**SAUSA300_2068 UPF0340 protein SAUSA300_2068 in Staphylococcus aureus**

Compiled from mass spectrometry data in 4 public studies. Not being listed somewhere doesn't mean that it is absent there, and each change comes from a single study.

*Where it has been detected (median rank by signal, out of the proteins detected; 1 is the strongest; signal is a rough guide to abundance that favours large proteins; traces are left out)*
  cultured cells  no. 990 of 1700 (2 studies, 780 to 1200)

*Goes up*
  Staphylococcus aureus USA300 JE2 transposon mutants grown overnight in Todd Hewitt broth; Stk1 (pknB) disruption vs control sdrE disruption: 2.1x (n=4)
  cells of Staphylococcus aureus USA300 LAC grown in TSB; 16 h vs 3 h of growth: 1.9x (n=4)
  Staphylococcus aureus JE2 (MRSA) cultures grown on agar; growth on bovine serum vs growth on BHI: 2.1x (n=5)

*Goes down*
  Staphylococcus aureus USA300 LAC wild-type cells grown in TSB; 500 µM 2,2-dipyridyl (6 h) vs untreated: 1.7x (n=3)
  Staphylococcus aureus JE2 (MRSA) cultures grown on agar; growth in milk vs growth on bovine serum: 2.2x (n=5)